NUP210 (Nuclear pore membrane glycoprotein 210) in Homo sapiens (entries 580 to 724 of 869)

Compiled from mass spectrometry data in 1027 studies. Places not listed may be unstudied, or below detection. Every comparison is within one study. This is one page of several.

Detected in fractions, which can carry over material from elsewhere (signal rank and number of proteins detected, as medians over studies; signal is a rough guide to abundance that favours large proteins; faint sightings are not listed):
- HEK293 cells, chromatin | #390 of 4500 (1 study)
- SEM cells, cell surface | #300 of 2400 (1 study)
- KBM-7 cells, chromatin | #350 of 3200 (1 study)
- HL-60 cells, nucleus | #250 of 1600 (2 studies, 160 to 330)
- SH-SY5Y cells, cell surface | #300 of 2300 (1 study)
- REH cells, cell surface | #300 of 2300 (1 study)
- BV-173 cells, cell surface | #320 of 2500 (1 study)
- lung adenocarcinoma cell lines, membranes | #300 of 2200 (1 study)
- SH-SY5Y cells, extracellular neuromelanin-like granules | #280 of 1900 (1 study)
- HEK293T cells, FUS droplets | #320 of 2400 (1 study)
- TOM-1 cells, cell surface | #320 of 2300 (1 study)
- MDS-L cells, nucleus | #330 of 2400 (1 study)
- HCT116 cells, mitochondria | #360 of 2700 (1 study)
- T47D cells, mitochondria | #320 of 2100 (1 study)
- MCF7 cells, membrane and organelle fraction | #300 of 1800 (1 study)
- NCI-H358 cells in decellularized lung scaffold, extracellular matrix extract (Homo sapiens with Rattus norvegicus) | #400 of 3000 (1 study)
- MDA-MB-231 cells, mitochondria | #340 of 2100 (1 study)
- SUP-B15 cells, cell surface | #360 of 2300 (1 study)
- KOPN-8 cells, cell surface | #350 of 2100 (1 study)
- MCF-12F cells, mitochondria | #380 of 2100 (1 study)
- K562 cells, lysosomes | #550 of 3700 (1 study)
- kidney tubulointerstitium, extracellular matrix-enriched fraction | #360 of 1500 (1 study)
- HEK293 cells, mitochondria | #650 of 5200 (4 studies, 340 to 1200)
- Huh7 cells, cytoplasm | #690 of 5700 (1 study)
- Jurkat cells, SMA-resistant membranes | #350 of 1500 (1 study)
- U2OS cells, chromatin | #520 of 3100 (1 study)
- HEK293 cells, Sarkosyl-soluble fraction | #540 of 3300 (1 study)
- BLaER1 cells, chromatin | #680 of 4800 (1 study)
- HEK293 cells, soluble fraction | #660 of 4300 (1 study)
- HEK293 cells, exported nanoparticle-condensate complexes | #510 of 2500 (1 study)
- glioblastoma cells, mitochondria-associated membranes | #900 of 7500 (1 study)
- IMR-5 cells, plasma membrane | #700 of 4500 (1 study)
- HEK293T cells, microsomes | #840 of 6400 (1 study)
- iPSC-derived cortical neurons, insoluble fraction | #600 of 3200 (1 study)
- angular gyrus, sarkosyl-insoluble fraction | #910 of 7500 (1 study)
- HEK293 cells, nucleoplasm | #620 of 3400 (1 study)
- Kelly cells, plasma membrane | #630 of 3400 (1 study)
- HEK293T cells, lysosomes | #570 of 2700 (1 study)
- K562 cells, mitochondria | #640 of 3100 (1 study)
- pancreatic cancer cell lines, nucleus | #620 of 2800 (1 study)
- KE-37 cells, centrosomes | #650 of 3000 (1 study)
- DOK cells, migrasomes | #600 of 2300 (1 study)
- K562 cells, mitochondria insoluble fraction | #680 of 2700 (1 study)
- retina, RIPA buffer extract | #900 of 4600 (1 study)
- neuroblastoma xenograft, plasma membrane | #880 of 4400 (1 study)
- cerebral cortex, microvessels | #1000 of 6100 (1 study)
- C-33 A cells, cytoplasm | #680 of 2300 (1 study)
- HEK293F cells, microsomes | #880 of 3500 (1 study)
- H1299 cells, nuclear inclusions | #870 of 3300 (1 study)
- hippocampus, lysis buffer extract | #1100 of 4300 (1 study)
- PC-3 cells, extracellular vesicles | #980 of 3600 (1 study)
- NCCIT cells, membranes | #980 of 3400 (1 study)
- NGP cells, plasma membrane | #1300 of 5500 (1 study)
- liver, low-speed pellet | #1100 of 3600 (1 study)
- kidney organoids, cellular fraction | #1200 of 4100 (1 study)
- NB-EBC1 cells, plasma membrane | #1300 of 5000 (1 study)
- rhabdomyosarcoma cells, membranes | #1300 of 4500 (1 study)
- SK-N-BE(2)-C cells, plasma membrane | #1400 of 4900 (1 study)
- A549 cells, early endosomes (Homo sapiens with Influenza A virus) | #2200 of 7400 (1 study)

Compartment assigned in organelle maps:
- nucleus, including nucleolus | HCC827 cells, NCI-H322 cells, U251 cells

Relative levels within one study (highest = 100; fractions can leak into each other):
- endometrium cancer cell lines 100, biliary tract cancer cell lines 97, prostate cancer cell lines 83, haematopoietic and lymphoid cancer cell lines 83, down to bone cancer cell lines 14
- LCC2 cells 100, MCF7 cells 80, HCC1937 cells 80, SK-BR-3 cells 76, down to HCC1569 cells 34
- Kupffer cells 100, hepatocytes 19
- embryoid bodies 100, induced pluripotent stem cells 97, foreskin fibroblasts 14
- embryoid bodies 100, embryonic stem cells 72, foreskin fibroblasts 36
- embryonic stem cells 100, embryoid bodies 94, foreskin fibroblasts 41
- RS4;11 cells cell surface 100, EBV B lymphoblastoid cells cell surface 36, REH cells cell surface 33, TOM-1 cells cell surface 29, down to KOPN-8 cells cell surface 21
- HL-60 cells 100, THP-1 cells 70, ML-2 cells 68, MM1 cells 57, down to UT-7 cells 9
- SH-4 cells 100, SK-MEL-1 cells 36, G-361 cells 35, SK-MEL-3 cells 27, down to RPMI-7951 cells 3
- TT cells 100, COR-L24 cells 63, SU.86.86 cells 46, KYSE-270 cells 30
- embryonic stem cells 100, 2102Ep cells 44
- induced pluripotent stem cells 100, iPSC-derived endothelial cells 3
- Jurkat cells 100, HEK293T cells 19, CAL-33 cells 9, SK-N-AS cells 7
- HCT116 cells 100, HEK293T cells 94, RPE1 cells 43, U2OS cells 19
- Hep3B cells 100, HuH-6 cells 71, SNU-182 cells 64, HepG2 cells 61, down to SNU-387 cells 1
- Jurkat cells 100, K562 cells 80, NCI-H2030 cells 61, MCF7 cells 58, down to NCI-H1975 cells 6
- HPAC cells 100, Panc 10.05 cells 48, PANC-1 cells 31, SW1990 cells 20, down to AsPC-1 cells 1
- Jurkat cells 100, LNCaP cells 98, K562 cells 61, MCF7 cells 57, down to GAMG cells 2
- Hep3B cells 100, Huh-6 cells 71, SNU-182 cells 64, HepG2 cells 61, down to SNU-387 cells 1
- astrocytes 100
- CaOV3 cells 100, IGROV1 cells 99, A2780 cells 88, NIH:OVCAR-3 cells 58, down to SK-OV-3 cells 18
- gastric tumor tissue immune cells 100, gastric tumor tissue 65, gastric tumor stroma 40
- fractions of neural stem cells: nucleus 100, whole 39, cytosol 8
- NOMO-1 cells 100, K562 cells 59, MOLM-16 cells 47
- fractions of HEK293T cells: REEP5-positive ER membrane vesicles 100, microsomes 17, whole 10
- fractions of HEK293T cells: SEC61b-positive ER membrane vesicles 100, microsomes 22, whole 15
- fractions of MDA-MB-231 cells: motile vesicles 100, large extracellular vesicles 58, blebbisomes 44, small extracellular vesicles 6

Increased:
- 22Rv1 prostate cancer cells vs benign RWPE-1 cells, both in MEM — human 22Rv1 prostate cancer cells vs human RWPE-1 benign prostate epithelial cells — 4.9× (n=3)
- ARDS vs healthy control — sorted CD14++CD16- classical blood monocytes of adults — 2.5× (n=4)
- triple-negative breast tumor vs matched adjacent non-tumor tissue — surgically resected breast tissue from patients with triple-negative breast cancer — 2.6× (n=9)
- colon tumour vs non-tumour mucosa — extracellular vesicles isolated from the interstitium of human colon tissue — 3.7× (n=10)
- colorectal cancer vs adenoma — colorectal carcinoma tissue vs colorectal adenoma tissue — 1.9× (n=30)
- embryoid body differentiation vs undifferentiated stem cells — embryoid bodies differentiated from human H9 embryonic stem cells vs human H9 embryonic stem cells — 1.4× (n=3)
- Barrett's esophagus vs normal esophagus — esophageal biopsies from humans — 1.7× (n=5)
- invasive carcinoma vs FOXJ1-negative epithelium — laser-microdissected epithelial cells from human fallopian tube lesions and high-grade serous carcinoma — 1.7× (n=6)
- HSV-1 infection 36 h vs 0 h — human gingival fibroblasts cultured in vitro — quantified only in 36 h (n=3)
- HSV-1 infection 48 h vs 0 h — human gingival fibroblasts cultured in vitro — quantified only in 48 h (n=3)
- HSV-1 infection 72 h vs 0 h — human gingival fibroblasts cultured in vitro — quantified only in 72 h (n=3)
- MRPS27 knockout vs wild type — human HEK293 cells — 2.2× (n=4)
- DMAC1 knockout vs wild type — human HEK293T cells — 1.5× (n=3)
- MG132 vs DMSO in complete medium — human HEK293T cells — 3.5× (n=4)
- narciclasine (24 h) vs DMSO — human HMC3 microglial cells — 1.7× (n=3)
- Torin2 (24 h) vs DMSO — human HMC3 microglial cells — 1.6× (n=3)
- PHLDA1 silencing vs control shRNA — human IMR-32 neuroblastoma cells stably transduced with shRNA lentivirus — 5.8× (n=5)
- Torin vs untreated, in quintuple ER-phagy receptor knockout — day-12 induced neurons derived from human H9 embryonic stem cells — 1.5× (n=3)
- iPSC 201B7 vs parental dermal fibroblasts — human induced pluripotent stem cells 201B7 vs human dermal fibroblasts HDF1388 in culture — quantified only in iPSC (n=3)
- aneurysm tissue without thrombus vs control aorta — infrarenal abdominal aorta tissue from human adults — 1.9× (n=5)
- lesional psoriasis skin vs healthy control skin — laser-microdissected inner epidermis (excluding stratum corneum) of human skin biopsies — 1.8× (n=8)
- HSV-1 (MOI 1, 5 days) vs mock infection — human iPSC-derived (KOLF2.1J) neurons differentiated for 21 days — 1.5× (n=3)
- day 9 of differentiation vs day 0 iPSCs — human Ff-I01 iPSCs differentiated into hepatocyte-like cells in 2D culture — 1.7× (n=3)
- day 11 of differentiation vs day 0 iPSCs — human Ff-I01 iPSCs differentiated into hepatocyte-like cells in 2D culture — 2.4× (n=3)
- day 13 of differentiation vs day 0 iPSCs — human Ff-I01 iPSCs differentiated into hepatocyte-like cells in 2D culture — 2.4× (n=3)
- day 17 of differentiation vs day 0 iPSCs — human Ff-I01 iPSCs differentiated into hepatocyte-like cells in 2D culture — 2× (n=2)
- day 21 of differentiation vs day 0 iPSCs — human Ff-I01 iPSCs differentiated into hepatocyte-like cells in 2D culture — 1.5× (n=3)
- hepatocellular carcinoma tumor vs adjacent non-tumor tissue — liver tissue from patients with hepatocellular carcinoma — 2.5× (n=124)
- hepatocellular carcinoma tumor vs adjacent non-tumorous liver — immune cell-depleted cell pellets (tumor, hepatocyte and stromal cells) from liver tissue of patients with hepatocellular carcinoma — 1.8× (n=29)
- LNCaP prostate cancer cells vs benign RWPE-1 cells, both in MEM — human LNCaP prostate cancer cells vs human RWPE-1 benign prostate epithelial cells — 4.6× (n=3)
- compound T (48 h) vs DMSO — human LNCaP cells — 1.7× (n=3)
- large cell neuroendocrine carcinoma vs adenocarcinoma — early-stage non-small cell lung cancer tumours — 1.3× (n=10)
- wild-type COX4I1 cDNA vs empty vector — mitochondria isolated from COX4I1-knockout human MOLM-13 leukemia cells — 1.6× (n=3)
- DNMT3L knockout vs wild type — chromatin-enriched fraction of human H9 naive pluripotent stem cells — 1.8× (n=3)
- day 21 neural stem cells vs day 0 iPSCs — 3D neural stem cell spheroids derived from human SBAD2 iPSCs by neural induction vs human SBAD2 induced pluripotent stem cells — 2.6× (n=5)
- 500 nM brequinar (7 days) vs DMSO — human PaTu-8902 pancreatic cancer cells — 1.4× (n=3)
- 5 uM brequinar (24 h) vs DMSO — human PaTu-8988T pancreatic cancer cells — 1.5× (n=3)
- PC3 prostate cancer cells vs benign RWPE-1 cells, both in MEM — human PC3 prostate cancer cells vs human RWPE-1 benign prostate epithelial cells — 2.4× (n=3)
- signet ring carcinoma cells vs non-cancerous epithelial cells — laser-microdissected cells from formalin-fixed prostate tissue of a patient with signet ring cell carcinoma — 2.9× (n=3)
- STAU1 knockdown vs control — human RD embryonal rhabdomyosarcoma cells — 3.4× (n=3)
- differentiated vs undifferentiated, wild type — human SH-SY5Y neuroblastoma cells — 1.5× (n=3)
- oxaliplatin vs untreated, both with OGT knockdown — human SW620 colorectal cancer cells — 1.6× (n=3)
- SW620 vs SW480 cells — human SW620 colorectal adenocarcinoma cells vs human SW480 colorectal adenocarcinoma cells — 1.5× (n=3)
- 2% DMSO vs N2B27 medium without DMSO — human naive pluripotent stem cells differentiated in 2D culture toward trophectoderm — 2.4×
- DON vs untreated — human U937 promonocytic cells — 1.3× (n=3)
- DON plus prostratin vs untreated — human U937 promonocytic cells — 1.3× (n=3)

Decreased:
- BRAF-inhibitor-resistant A375R vs parental A375, both DMSO-treated — BRAF-inhibitor-resistant human A375R melanoma cells selected with PLX4032 vs human A375 melanoma cells — 1.8× (n=4)
- TGS1 knockdown vs control shRNA — human acute myeloid leukaemia cells — 1.6× (n=3)
- EBV infection (2 days) vs uninfected — primary B cells isolated from human peripheral blood and cultured — 1.4× (n=3)
- EBV infection (4 days) vs uninfected — primary B cells isolated from human peripheral blood and cultured — 1.4× (n=3)
- EBV infection (7 days) vs uninfected — primary B cells isolated from human peripheral blood and cultured — 1.4× (n=3)
- EBV infection (14 days) vs uninfected — primary B cells isolated from human peripheral blood and cultured — 1.3× (n=3)
- 24 h after induction vs uninduced, both DMSO vehicle — chromatin fraction of human BLaER1 cells — 1.7× (n=3)
- hESC-macrophage engraftment vs no macrophages, day 3 — engineered cardiac microtissues from human embryonic stem cell-derived cardiomyocytes and fibroblasts — 1.6× (n=7)
- day 43 vs day 0 of differentiation — human cerebral organoids derived from stem cells — 1.3× (n=4)
- day 70 vs day 0 of differentiation — human cerebral organoids derived from stem cells — 1.6× (n=4)
- day 120 vs day 0 of differentiation — human cerebral organoids derived from stem cells — 1.8× (n=4)
- 12 h after BCR stimulation vs before stimulation — primary chronic lymphocytic leukemia B cells from peripheral blood of patients, cultured ex vivo — 1.6× (n=6)